## Xenopus laevis cpsf3, Uncharacterized protein [A0A1L8G578]

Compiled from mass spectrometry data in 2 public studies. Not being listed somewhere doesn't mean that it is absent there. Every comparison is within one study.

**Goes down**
- Polk depletion vs mock depletion, on UV-C treated sperm chromatin [chromatin-bound proteins from sperm chromatin incubated in Xenopus laevis egg extract]: quantified only in UV mock (n=4)

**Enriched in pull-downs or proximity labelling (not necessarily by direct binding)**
- SCAI-N antibody pull-down vs control IgG [antibody pull-downs from Xenopus laevis egg extract]: 4.2x (n=4)
- SCAI-C antibody pull-down vs control IgG [antibody pull-downs from Xenopus laevis egg extract]: 19x (n=4)